Title: Arabidopsis thaliana BRN2 (RNA-binding protein BRN2)

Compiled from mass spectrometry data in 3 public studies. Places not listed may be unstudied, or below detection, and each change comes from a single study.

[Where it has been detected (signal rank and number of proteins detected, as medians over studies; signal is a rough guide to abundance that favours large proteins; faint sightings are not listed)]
* seed	rank 5000 of 7800 (1 study)

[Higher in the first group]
* Cvi-0 vs Col-0, imbibed seeds, polysomal fraction [seeds of Arabidopsis thaliana accession Cvi-0 vs seeds of Arabidopsis thaliana accession Col-0]: 3.2x (n=3)

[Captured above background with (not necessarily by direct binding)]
* UV crosslinked vs non-crosslinked oligo(dT) capture [oligo(dT) RNA interactome capture pull-downs from leaves of mature Arabidopsis thaliana Col-0 plants]: 3.6x (n=4)